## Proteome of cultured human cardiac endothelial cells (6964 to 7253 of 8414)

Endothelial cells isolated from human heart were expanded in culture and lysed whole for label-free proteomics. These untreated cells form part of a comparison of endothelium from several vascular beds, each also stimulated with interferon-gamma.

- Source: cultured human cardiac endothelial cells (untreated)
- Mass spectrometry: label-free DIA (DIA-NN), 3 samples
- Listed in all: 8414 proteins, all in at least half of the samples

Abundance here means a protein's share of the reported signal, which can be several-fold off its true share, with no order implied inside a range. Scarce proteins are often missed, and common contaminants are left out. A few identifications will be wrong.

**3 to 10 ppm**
- ABCA6 ATP-binding cassette sub-family A member 6
- ABCC10 ATP-binding cassette sub-family C member 10
- ACTR5 Actin-related protein 5
- ADAT3 Probable inactive tRNA-specific adenosine deaminase-like protein 3
- AFAP1L2 Actin filament-associated protein 1-like 2
- AFG1L AFG1-like ATPase
- AIRIM AFG2-interacting ribosome maturation factor
- ALDH1L2 Mitochondrial 10-formyltetrahydrofolate dehydrogenase
- AMMECR1L AMMECR1-like protein
- AP1AR AP-1 complex-associated regulatory protein
- AP3S2 AP-3 complex subunit sigma-2
- ARL5A ADP-ribosylation factor-like protein 5A
- ASB3 Ankyrin repeat and SOCS box protein 3
- ASXL2 Putative Polycomb group protein ASXL2
- ATP9B Probable phospholipid-transporting ATPase IIB
- ATXN1L Ataxin-1-like
- AUH Methylglutaconyl-CoA hydratase, mitochondrial
- BEND3 BEN domain-containing protein 3
- BNIP3 BCL2/adenovirus E1B 19 kDa protein-interacting protein 3
- BST2 Bone marrow stromal antigen 2
- BTBD10 BTB/POZ domain-containing protein 10
- BUD23 18S rRNA (guanine-N(7))-methyltransferase
- C18orf21 UPF0711 protein C18orf21
- C1orf21 Uncharacterized protein C1orf21
- CARMIL1 F-actin-uncapping protein LRRC16A
- CASC3 Protein CASC3
- CDA Cytidine deaminase
- CDK5RAP1 Mitochondrial tRNA methylthiotransferase CDK5RAP1
- CEP192 Centrosomal protein of 192 kDa
- CHCHD5 Coiled-coil-helix-coiled-coil-helix domain-containing protein 5
- CIP2A Protein CIP2A
- CLEC1A C-type lectin domain family 1 member A
- CLSTN1 Calsyntenin-1
- COP1 E3 ubiquitin-protein ligase COP1
- CTH Cystathionine gamma-lyase
- DBNDD1 Dysbindin domain-containing protein 1
- DCAF11 DDB1- and CUL4-associated factor 11
- DGKH Diacylglycerol kinase eta
- DLG5 Disks large homolog 5
- DMD Dystrophin
- DMXL2 DmX-like protein 2
- DNAAF2 Protein kintoun
- DNAJB5 DnaJ homolog subfamily B member 5
- DPH6 Diphthine--ammonia ligase
- DUSP14 Dual specificity protein phosphatase 14
- DUSP6 Dual specificity protein phosphatase 6
- EMSY BRCA2-interacting transcriptional repressor EMSY
- EP300 Histone acetyltransferase p300
- EPB41L4A Band 4.1-like protein 4A
- ERBB2 Receptor tyrosine-protein kinase erbB-2
- EVI2B Protein EVI2B
- EXD3 Exonuclease mut-7 homolog
- FAAP100 Fanconi anemia core complex-associated protein 100
- FAM222B Protein FAM222B
- FASTKD1 FAST kinase domain-containing protein 1, mitochondrial
- FBXW11 F-box/WD repeat-containing protein 11
- FOSL2 Fos-related antigen 2
- FOXJ3 Forkhead box protein J3
- FUT4 Alpha-(1,3)-fucosyltransferase 4
- GAS6 Growth arrest-specific protein 6
- GIPC3 PDZ domain-containing protein GIPC3
- GLI3 Transcriptional activator GLI3
- GPATCH11 G patch domain-containing protein 11
- GPATCH4 G patch domain-containing protein 4
- GPR176 G-protein coupled receptor 176
- GPRASP2 G-protein coupled receptor-associated sorting protein 2
- GTF2A2 Transcription initiation factor IIA subunit 2
- GTPBP3 5-taurinomethyluridine-[tRNA] synthase subunit GTPB3, mitochondrial
- HAUS7 HAUS augmin-like complex subunit 7
- HIRIP3 HIRA-interacting protein 3
- HSP90AA4P Putative heat shock protein HSP 90-alpha A4
- IFNGR1 Interferon gamma receptor 1
- IFT172 Intraflagellar transport protein 172 homolog
- IGFBP5 Insulin-like growth factor-binding protein 5
- IGSF8 Immunoglobulin superfamily member 8
- IL13RA1 Interleukin-13 receptor subunit alpha-1
- IL16 Pro-interleukin-16
- IL3RA Interleukin-3 receptor subunit alpha
- IL4R Interleukin-4 receptor subunit alpha
- IRAK2 Interleukin-1 receptor-associated kinase-like 2
- KDM5A Lysine-specific demethylase 5A
- KIF11 Kinesin-like protein KIF11
- KIF14 Kinesin-like protein KIF14
- KIF23 Kinesin-like protein KIF23
- KIFC1 Kinesin-like protein KIFC1
- KLHDC3 Kelch domain-containing protein 3
- KLHL20 Kelch-like protein 20
- LAMA2 Laminin subunit alpha-2
- LARP1B La-related protein 1B
- LATS1 Serine/threonine-protein kinase LATS1
- LENG1 Leukocyte receptor cluster member 1
- LIAS Lipoyl synthase, mitochondrial
- LIN54 Protein lin-54 homolog
- MED13L Mediator of RNA polymerase II transcription subunit 13-like
- METTL15 12S rRNA N(4)-cytidine methyltransferase METTL15
- NAB2 NGFI-A-binding protein 2
- NFATC3 Nuclear factor of activated T-cells, cytoplasmic 3
- NFX1 Transcriptional repressor NF-X1
- NIBAN1 Protein Niban 1
- NKAP NF-kappa-B-activating protein
- NPR2 Atrial natriuretic peptide receptor 2
- NR3C1 Glucocorticoid receptor
- NSMCE1 Non-structural maintenance of chromosomes element 1 homolog
- NSMCE2 E3 SUMO-protein ligase NSE2
- OSBP2 Oxysterol-binding protein 2
- PAAT ATPase PAAT
- PATZ1 POZ-, AT hook-, and zinc finger-containing protein 1
- PDCD1LG2 Programmed cell death 1 ligand 2
- PEX10 Peroxisome biogenesis factor 10
- PEX6 Peroxisomal ATPase PEX6
- PHETA1 Sesquipedalian-1
- PIGH Phosphatidylinositol N-acetylglucosaminyltransferase subunit H
- PIK3CG Phosphatidylinositol 4,5-bisphosphate 3-kinase catalytic subunit gamma isoform
- PJA1 E3 ubiquitin-protein ligase Praja-1
- PLA1A Phospholipase A1 member A
- PLAAT3 Phospholipase A and acyltransferase 3
- PNPLA4 Patatin-like phospholipase domain-containing protein 4
- POLE3 DNA polymerase epsilon subunit 3
- POLE4 DNA polymerase epsilon subunit 4
- PPP2R3A Serine/threonine-protein phosphatase 2A regulatory subunit B'' subunit alpha
- PRDM10 PR domain zinc finger protein 10
- PUS7L Pseudouridylate synthase PUS7L
- RAB3IP Rab-3A-interacting protein
- RBL2 Retinoblastoma-like protein 2
- RCCD1 RCC1 domain-containing protein 1
- RERE Arginine-glutamic acid dipeptide repeats protein
- RNASEL 2-5A-dependent ribonuclease
- RNF146 E3 ubiquitin-protein ligase RNF146
- RNF34 E3 ubiquitin-protein ligase RNF34
- RNF5 E3 ubiquitin-protein ligase RNF5
- RNFT1 E3 ubiquitin-protein ligase RNFT1
- RPUSD4 Pseudouridylate synthase RPUSD4, mitochondrial
- RXRA/RXRB Retinoic acid receptor RXR-alpha
- RYBP RING1 and YY1-binding protein
- SARAF Store-operated calcium entry-associated regulatory factor
- SAYSD1 SAYSvFN domain-containing protein 1
- SENP2 Sentrin-specific protease 2
- SGPP1 Sphingosine-1-phosphate phosphatase 1
- SIMC1 SUMO-interacting motif-containing protein 1
- SLC25A40 Mitochondrial glutathione transporter SLC25A40
- SLC39A1 Zinc transporter ZIP1
- SLC41A3 Solute carrier family 41 member 3
- SLC4A10 Sodium-driven chloride bicarbonate exchanger
- SLC66A2 Solute carrier family 66 member 2
- SLC7A11 Cystine/glutamate transporter
- SLFN13/SLFN11 Schlafen family member 13
- SMPD2 Sphingomyelin phosphodiesterase 2
- SNX21 Sorting nexin-21
- SPATA33 Spermatogenesis-associated protein 33
- SPC24 Kinetochore protein Spc24
- SPC25 Kinetochore protein Spc25
- SPON1 Spondin-1
- STBD1 Starch-binding domain-containing protein 1
- SULF1 Extracellular sulfatase Sulf-1
- SYNGR1 Synaptogyrin-1
- SYT11 Synaptotagmin-11
- TADA1 Transcriptional adapter 1
- TASP1 Threonine aspartase 1
- TEPSIN AP-4 complex accessory subunit Tepsin
- THBS3 Thrombospondin-3
- TK1 Thymidine kinase, cytosolic
- TLK2 Serine/threonine-protein kinase tousled-like 2
- TMCO4 Transmembrane and coiled-coil domain-containing protein 4
- TMEM106A Transmembrane protein 106A
- TMEM147 BOS complex subunit TMEM147
- TMEM185B Transmembrane protein 185B
- TMEM94 Transmembrane protein 94
- TNFRSF6B Tumor necrosis factor receptor superfamily member 6B
- TOP3B DNA topoisomerase 3-beta-1
- TRIM59 Tripartite motif-containing protein 59
- TULP3 Tubby-related protein 3
- TXNL4B Thioredoxin-like protein 4B
- TYW1 S-adenosyl-L-methionine-dependent tRNA 4-demethylwyosine synthase TYW1
- UNC93B1 Protein unc-93 homolog B1
- UNK RING finger protein unkempt homolog
- USP33 Ubiquitin carboxyl-terminal hydrolase 33
- VAMP4 Vesicle-associated membrane protein 4
- VRK3 Serine/threonine-protein kinase VRK3
- WDR89 WD repeat-containing protein 89
- YBEY Endoribonuclease YbeY
- ZC3H10 Zinc finger CCCH domain-containing protein 10
- ZEB2 Zinc finger E-box-binding homeobox 2
- ZFYVE27 Protrudin
- ZNF24 Zinc finger protein 24
- ZNF384 Zinc finger protein 384
- ZNF574 Zinc finger protein 574
- ZNF592 Zinc finger protein 592
- ZNRF2 E3 ubiquitin-protein ligase ZNRF2

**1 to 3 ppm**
- ABI3BP Target of Nesh-SH3
- ACOT11 Acyl-coenzyme A thioesterase 11
- ALG10/ALG10B Dol-P-Glc:Glc(2)Man(9)GlcNAc(2)-PP-Dol alpha-1,2-glucosyltransferase
- APOBEC3F DNA dC->dU-editing enzyme APOBEC-3F
- ARFGEF3 Brefeldin A-inhibited guanine nucleotide-exchange protein 3
- ARL5B ADP-ribosylation factor-like protein 5B
- BAP1 Ubiquitin carboxyl-terminal hydrolase BAP1
- BBS9 Protein PTHB1
- BTBD9 BTB/POZ domain-containing protein 9
- CCDC174 Coiled-coil domain-containing protein 174
- CCND3 G1/S-specific cyclin-D3
- CD14 Monocyte differentiation antigen CD14
- CENATAC Centrosomal AT-AC splicing factor
- CHFR E3 ubiquitin-protein ligase CHFR
- CHSY1 Chondroitin sulfate synthase 1
- CKS2 Cyclin-dependent kinases regulatory subunit 2
- CUEDC1 CUE domain-containing protein 1
- EIF4E3 Eukaryotic translation initiation factor 4E type 3
- ENC1 Ectoderm-neural cortex protein 1
- ESS2 Splicing factor ESS-2 homolog
- FGFR1 Fibroblast growth factor receptor 1
- FRA10AC1 Protein FRA10AC1
- GPATCH2 G patch domain-containing protein 2
- GPR143 G-protein coupled receptor 143
- GTPBP8 GTP-binding protein 8
- ILRUN Protein ILRUN
- IQGAP3 Ras GTPase-activating-like protein IQGAP3
- IRF9 Interferon regulatory factor 9
- ITGB1BP1 Integrin beta-1-binding protein 1
- JMY Junction-mediating and -regulatory protein
- JOSD2 Josephin-2
- JUNB Transcription factor JunB
- KAT2A Histone acetyltransferase KAT2A
- KAT8 Histone acetyltransferase KAT8
- LAMB3 Laminin subunit beta-3
- LIMS2 LIM and senescent cell antigen-like-containing domain protein 2
- LMBR1 Limb region 1 protein homolog
- LTBR Tumor necrosis factor receptor superfamily member 3
- LZTS2 Leucine zipper putative tumor suppressor 2
- MBIP MAP3K12-binding inhibitory protein 1
- MED28 Mediator of RNA polymerase II transcription subunit 28
- MIER2 Mesoderm induction early response protein 2
- MIS12 Protein MIS12 homolog
- MKNK2 MAP kinase-interacting serine/threonine-protein kinase 2
- MRPL52 Large ribosomal subunit protein mL52
- NAA80 N-alpha-acetyltransferase 80
- NEIL1 Endonuclease 8-like 1
- NEURL4 Neuralized-like protein 4
- NIPA1 Magnesium transporter NIPA1
- NSRP1 Nuclear speckle splicing regulatory protein 1
- OAS1 2'-5'-oligoadenylate synthase 1
- OSBPL6 Oxysterol-binding protein-related protein 6
- PABIR1 PPP2R1A-PPP2R2A-interacting phosphatase regulator 1
- PANX1 Pannexin-1
- PDK1 [Pyruvate dehydrogenase (acetyl-transferring)] kinase isozyme 1, mitochondrial
- PECR Peroxisomal trans-2-enoyl-CoA reductase
- PHC3 Polyhomeotic-like protein 3
- PHETA2 Sesquipedalian-2
- PIK3CD Phosphatidylinositol 4,5-bisphosphate 3-kinase catalytic subunit delta isoform
- PIK3IP1 Phosphoinositide-3-kinase-interacting protein 1
- POLI DNA polymerase iota
- POLR3H DNA-directed RNA polymerase III subunit RPC8
- PRIM1 DNA primase small subunit
- PTER N-acetyltaurine hydrolase
- RFX5 DNA-binding protein RFX5
- RLF Zinc finger protein Rlf
- RLIM E3 ubiquitin-protein ligase RLIM
- ROGDI Protein rogdi homolog
- RP9 Retinitis pigmentosa 9 protein
- SAP30L Histone deacetylase complex subunit SAP30L
- SEMA4B Semaphorin-4B
- SGK3 Serine/threonine-protein kinase Sgk3
- SHROOM1 Protein Shroom1
- SIPA1L1 Signal-induced proliferation-associated 1-like protein 1
- SLCO2A1 Solute carrier organic anion transporter family member 2A1
- SMCR8 Guanine nucleotide exchange protein SMCR8
- SPATA18 Mitochondria-eating protein
- SRSF8 Serine/arginine-rich splicing factor 8
- STIM2 Stromal interaction molecule 2
- STYX Serine/threonine/tyrosine-interacting protein
- TARBP1 tRNA (guanosine(18)-2'-O)-methyltransferase TARBP1
- TGIF1 Homeobox protein TGIF1
- TNFRSF10A Tumor necrosis factor receptor superfamily member 10A
- TNFSF10 Tumor necrosis factor ligand superfamily member 10
- TNRC6A Trinucleotide repeat-containing gene 6A protein
- TNRC6C Trinucleotide repeat-containing gene 6C protein
- TPX2 Targeting protein for Xklp2
- TRAF3 TNF receptor-associated factor 3
- TRAK2 Trafficking kinesin-binding protein 2
- TRANK1 TPR and ankyrin repeat-containing protein 1
- TRMT11 tRNA (guanine(10)-N(2))-methyltransferase TRMT11
- TTPAL Alpha-tocopherol transfer protein-like
- TUT1 Speckle targeted PIP5K1A-regulated poly(A) polymerase
- UBE2C Ubiquitin-conjugating enzyme E2 C
- USP20 Ubiquitin carboxyl-terminal hydrolase 20
- USP38 Ubiquitin carboxyl-terminal hydrolase 38
- VPS13B Intermembrane lipid transfer protein VPS13B
- VPS72 Vacuolar protein sorting-associated protein 72 homolog
- WDR83 WD repeat domain-containing protein 83
- ZNF451 E3 SUMO-protein ligase ZNF451
- ZNF701 Zinc finger protein 701
- ZNF787 Zinc finger protein 787